**DNLZ DNL-type zinc finger protein in Homo sapiens**

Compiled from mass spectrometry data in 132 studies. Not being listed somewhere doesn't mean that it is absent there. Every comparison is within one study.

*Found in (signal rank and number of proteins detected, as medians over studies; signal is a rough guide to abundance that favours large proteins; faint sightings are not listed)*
• 2-cell embryo	no. 960 of 6100 (1 study)
• blastocyst	no. 1300 of 5800 (1 study)
• germinal vesicle oocytes	no. 1600 of 6000 (1 study)
• left ventricle	no. 2300 of 4700 (2 studies, 2000 to 2600)
• breast tumor	no. 2400 of 4600 (1 study)
• BLM cells	no. 3100 of 7700 (1 study)
• MCF-7 cells	no. 2900 of 6400 (15 studies, middle half 2300 to 4200)
• EA.hy926 cells	no. 3200 of 7900 (2 studies, 2300 to 4100)
• microglia	no. 3100 of 7200 (1 study)
• NCI-H1975 cells	no. 3300 of 7900 (1 study)
• NCI-H2030 cells	no. 2900 of 6200 (1 study)
• SK-MEL-147 cells	no. 3300 of 8000 (1 study)
• heart	no. 2500 of 4200 (1 study)
• lymphoma cell lines	no. 3700 of 9100 (1 study)
• HEK293T cells	no. 3700 of 8500 (4 studies, 2200 to 5900)
• mesenchymal stem cells	no. 3300 of 6800 (1 study)
• prostate cancer cells	no. 4100 of 9600 (1 study)
• ovarian tumor	no. 3900 of 8900 (1 study)
• H1299 cells	no. 3600 of 7500 (2 studies, 3200 to 4000)
• BT40 cells	no. 2800 of 4600 (1 study)
• LNCaP cells	no. 3300 of 6300 (2 studies, 2600 to 4000)
• Jurkat cells	no. 3800 of 7900 (2 studies, 2600 to 5000)
• colon organoids	no. 3500 of 6800 (1 study)
• left atrium	no. 3200 of 5300 (1 study)
• LP-1 cells	no. 4000 of 8100 (1 study)
• right atrium	no. 3300 of 5300 (1 study)
• Huh7 cells	no. 4200 of 9000 (4 studies, 4100 to 7300)
• lung adenocarcinoma cells	no. 3800 of 7100 (2 studies, 3200 to 4400)
• MIA PaCa-2 cells	no. 4000 of 7700 (2 studies, 3300 to 4700)
• CD4+ T cells	no. 4000 of 7700 (1 study)
• BE(2)-C cells	no. 3900 of 7400 (1 study)
• IMR-90 cells	no. 3900 of 7500 (1 study)
• Hs 578T cells	no. 3400 of 5500 (1 study)
• HCT116 cells	no. 4200 of 8300 (5 studies, 2900 to 6100)
• iPSC-derived dopaminergic neurons	no. 4300 of 8800 (1 study)
• memory T cells	no. 3500 of 5500 (1 study)
• skin fibroblasts	no. 3500 of 5700 (3 studies, 3000 to 3800)
• DU145 cells	no. 3700 of 6200 (2 studies, 3400 to 4000)
• QBI-293 cells	no. 4000 of 7000 (1 study)
• PSN1 cells	no. 4500 of 8900 (1 study)
• CD4+CCR6+ T cells	no. 3400 of 5000 (1 study)
• HEK293 cells	no. 4100 of 7300 (6 studies, 900 to 7100)
• Merkel cell carcinoma xenograft tumor (Homo sapiens with Mus musculus)	no. 5000 of 11000 (1 study)
• OPM-2 cells	no. 4400 of 8100 (1 study)
• BT-474 cells	no. 4400 of 8000 (2 studies, 3500 to 5200)
• MCF10A cells	no. 4200 of 7400 (3 studies, 3300 to 6000)
• colon cancer cells	no. 3900 of 6100 (1 study)
• MM.1S cells	no. 3700 of 5400 (1 study)
• aortic smooth muscle cells	no. 3600 of 5300 (1 study)
• LX-2 cells	no. 4300 of 7300 (2 studies)
• SCaBER cells	no. 3700 of 5400 (1 study)
• interventricular septum	no. 3700 of 5400 (1 study)
• A549 cells	no. 4300 of 7300 (5 studies, 3000 to 5600)
• SK-MEL-2 cells	no. 4500 of 8000 (1 study)
• SW480 cells	no. 4700 of 8500 (3 studies, 3100 to 5600)
• VL-17A cells	no. 4000 of 6100 (1 study)
• RKO cells	no. 4400 of 7300 (2 studies, 4000 to 4800)
• SNU-C5 cells (Homo sapiens with Escherichia coli)	no. 4900 of 9100 (1 study)
• 22Rv1 cells	no. 4400 of 7000 (2 studies, 4100 to 4600)
• SNU-C5 cells	no. 4700 of 8000 (1 study)
• induced pluripotent stem cells	no. 4700 of 8000 (2 studies, 4300 to 5100)
• A549 cells (Homo sapiens with Influenza A virus)	no. 4500 of 7300 (2 studies, 3700 to 5400)
• SW1463 cells	no. 4900 of 8600 (1 study)
• A375 cells	no. 4600 of 7400 (2 studies, 4100 to 5100)
• HT-29 cells	no. 5200 of 9400 (2 studies, 4300 to 6100)
• iPSC-derived macrophages	no. 5200 of 9100 (1 study)
• white matter	no. 4500 of 6900 (1 study)
• lung endothelial cells	no. 5100 of 8500 (1 study)
• OV231 cells	no. 4700 of 7200 (1 study)
• PANC-1 cells	no. 5200 of 8600 (1 study)
• melanoma cells	no. 4900 of 7400 (1 study)
• SH-SY5Y cells	no. 5000 of 8000 (4 studies, 2800 to 6400)
• U-87 MG cells	no. 4900 of 7400 (1 study)
• LS180 cells	no. 6000 of 11000 (1 study)
• LPS141 cells	no. 5300 of 8200 (1 study)
• trophectoderm-like cells	no. 5500 of 8600 (1 study)
• K562 cells	no. 5100 of 7500 (3 studies, 2600 to 5100)
• mobilized peripheral blood CD34+ cells	no. 5400 of 8300 (1 study)
• liver endothelial cells	no. 5500 of 8400 (1 study)
• HaCaT cells	no. 5500 of 8400 (1 study)
• HUVEC	no. 5700 of 8900 (2 studies)
• cardiac endothelial cells	no. 5600 of 8400 (1 study)
• U2OS cells	no. 5700 of 8700 (1 study)
• leukemic stem/progenitor cells	no. 5400 of 7800 (1 study)
• iPSC-derived cardiomyocytes	no. 6800 of 11000 (1 study)
• MDA-MB-231 cells	no. 6400 of 9400 (3 studies, 3600 to 6700)

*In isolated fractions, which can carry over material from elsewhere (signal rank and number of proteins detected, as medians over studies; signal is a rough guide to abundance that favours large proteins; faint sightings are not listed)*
• MDA-MB-231 cells, membranes	no. 1200 of 4300 (1 study)
• IMR-90 cells, soluble fraction	no. 2000 of 7100 (1 study)

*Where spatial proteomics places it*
• mitochondrion	NCI-H1975 cells, NCI-H2009 cells, MRC-5 cells, HEK293 cells, iNeurons, A549 cells

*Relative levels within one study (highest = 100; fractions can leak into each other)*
• MCF7 cells 100, LCC2 cells 84, BT-549 cells 73, HCC1954 cells 50, down to SK-BR-3 cells 40
• MCF7 cells 100, HCC1419 cells 61, HCC1143 cells 59, T47D cells 54, down to MDA-MB-157 cells 27
• SK-N-AS cells 100, CAL-33 cells 91, HEK293T cells 56, Jurkat cells 47
• MCF7 cells 100, BLM cells 46, NCI-H1975 cells 45, NCI-H2030 cells 44, down to K562 cells 12

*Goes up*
• NDUFS2 knockout vs wild type, in human HEK293T cells: 2.3x (n=3)
• ATP5PD knockout vs wild type, in human HEK293T cells: 1.5x (n=3)
• narciclasine (24 h) vs DMSO, in human HMC3 microglial cells: 2.8x (n=3)
• Torin2 (24 h) vs DMSO, in human HMC3 microglial cells: 2.1x (n=3)
• replicative senescent vs proliferative, both ATP-supplemented, in NP-40-insoluble fraction of human IMR90 lung fibroblasts: 11x (n=4)
• serum starvation (0.01% FBS, 1 day) vs complete medium, in proliferative early-passage human IMR90 lung fibroblasts: 1.6x (n=3)
• day 7 of neuronal differentiation vs undifferentiated iPSCs, in human KOLF2.1J iPSCs differentiated into neurons in culture: 1.6x (n=5)
• day 10 of neuronal differentiation vs undifferentiated iPSCs, in human KOLF2.1J iPSCs differentiated into neurons in culture: 1.7x (n=5)
• erdafitinib-resistant vs parental, in human JMSU1 bladder cancer cells: 1.5x (n=3)
• chronic BRAF-inhibitor resistant vs parental, both DMSO-treated, in human K029A melanoma cells: 1.9x (n=3)
• LNCaP prostate cancer cells vs benign RWPE-1 cells, both in MEM, in human LNCaP prostate cancer cells vs human RWPE-1 benign prostate epithelial cells: 1.6x (n=3)
• E14 (1 µM, 18 h) vs DMSO, in human MM.1S multiple myeloma cells: 2x (n=4)
• 5 uM brequinar (24 h) vs DMSO, in human PaTu-8988T pancreatic cancer cells: 1.4x (n=3)
• 10 µM TBBPA vs DMSO (8 days), in in vitro differentiated human SGBS adipocytes: 2x (n=4)
• 10 µM TCBPA vs DMSO (8 days), in in vitro differentiated human SGBS adipocytes: 1.8x (n=4)
• PMA-differentiated M0 macrophages vs undifferentiated THP-1 monocytes, in PMA-differentiated human THP-1 macrophages vs human THP-1 cells: 2.4x (n=3)
• temozolomide for 6 days vs untreated, in human U251 glioblastoma cells under continuous temozolomide treatment: 1.8x (n=5)
• temozolomide for 10 days vs untreated, in human U251 glioblastoma cells under continuous temozolomide treatment: 1.6x (n=5)

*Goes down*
• chronic heat stress 39 °C for 4 days vs 37 °C, Hsp90β knockout, in human HEK293T cells: 1.8x (n=3)
• MG132 vs DMSO in complete medium, in human HEK293T cells: 1.8x (n=4)
• MLN4924 vs DMSO in complete medium, in human HEK293T cells: 1.6x (n=4)
• MG132 vs DMSO in cysteine-free medium, in human HEK293T cells: 1.6x (n=4)
• MLN4924 vs DMSO in cysteine-free medium, in human HEK293T cells: 1.6x (n=4)
• Ngn2-induced neurons (18 days) vs hiPSCs, in human hiPSC-derived Ngn2-induced neurons vs human hiPSCs: 2.1x (n=2)
• day 4 of differentiation vs day 0 iPSCs, in human Ff-I01 iPSCs differentiated into hepatocyte-like cells in 2D culture: 2x (n=2)
• co-culture with neural progenitor cells vs spheroids alone, in human MCF-7 breast cancer cells FACS-sorted from 3D spheroids: 1.9x (n=4)
• STARD7 shRNA knockdown vs control shRNA, in human MCF7 breast cancer cells: 1.6x (n=3)
• long-term estrogen-deprived (LTED) vs parental, both serum-starved and unstimulated, in human MCF7 breast cancer cells: 1.6x (n=3)
• radioresistant vs parental (radiosensitive), in human MDA-MB-231 triple-negative breast cancer cells: 4.8x (n=3)
• EZH2 inhibitor vs DMSO, in human OCI-Ly18 diffuse large B cell lymphoma cells: 1.5x (n=4)
• DOT1L inhibitor plus EZH2 inhibitor vs DMSO, in human OCI-Ly18 diffuse large B cell lymphoma cells: 1.7x (n=4)
• 5 uM brequinar (7 days) vs DMSO, in human PaTu-8902 pancreatic cancer cells: 1.3x (n=3)
• PC3 prostate cancer cells vs benign RWPE-1 cells, both in MEM, in human PC3 prostate cancer cells vs human RWPE-1 benign prostate epithelial cells: 2.7x (n=3)
• day 3 vs day 0 of neuronal induction, 2D culture, in human ReNcell neural stem cells differentiated into neurons: 1.6x (n=2)
• day 18 vs day 0 of neuronal induction, 2D culture, in human ReNcell neural stem cells differentiated into neurons: 1.6x (n=2)
• hypoxia vs normoxia, both at pH 7.4, in human SW1222 colorectal cancer cells: 1.9x (n=3)

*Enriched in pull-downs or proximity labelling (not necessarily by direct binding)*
• MFN2 pull-down vs IgG control pull-down, in wild-type cells, in anti-MFN2 immunoprecipitations from human MShef11 embryonic stem cells vs anti-IgG control immunoprecipitations from human MShef11 embryonic stem cells: quantified only in WT MFN2 IP (n=3)

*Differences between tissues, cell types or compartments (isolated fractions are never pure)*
• membrane/organelle fraction vs cytosol, resting cells, in Homo sapiens CD4+ T cells: 3.1x higher (n=3)

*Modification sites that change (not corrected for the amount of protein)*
• S171 phosphorylation (Q5SXM8): cisplatin for 24 h vs untreated, V5 control cells, in human OVCAR5 ovarian cancer cells: 1.8x lower (n=4)
• S171 phosphorylation (Q5SXM8): cisplatin for 24 h vs untreated, V5-CT45 cells, in human OVCAR5 ovarian cancer cells: 2.1x lower (n=4)
• S171 phosphorylation (Q5SXM8): okadaic acid vs untreated, in human retinal pigment epithelial cells: 1.3x lower (n=3)